Title: ILV6 Acetolactate synthase regulatory subunit, Candida albicans [A0A1D8PLB7]

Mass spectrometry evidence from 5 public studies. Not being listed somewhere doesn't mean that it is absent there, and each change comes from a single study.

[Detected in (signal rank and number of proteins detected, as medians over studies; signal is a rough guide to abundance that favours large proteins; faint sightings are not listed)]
cultured cells [#390 of 3600 (3 studies, 350 to 1400)]
bone marrow-derived macrophages (Mus musculus with Candida albicans) [#1800 of 9300 (1 study)]

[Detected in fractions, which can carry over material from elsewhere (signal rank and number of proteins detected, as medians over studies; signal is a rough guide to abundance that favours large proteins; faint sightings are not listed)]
cultured cells, mitochondria [#220 of 2000 (1 study)]

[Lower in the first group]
Candida albicans SC5314 cells; Spider medium vs YNB minimal medium: 3.5x (n=4)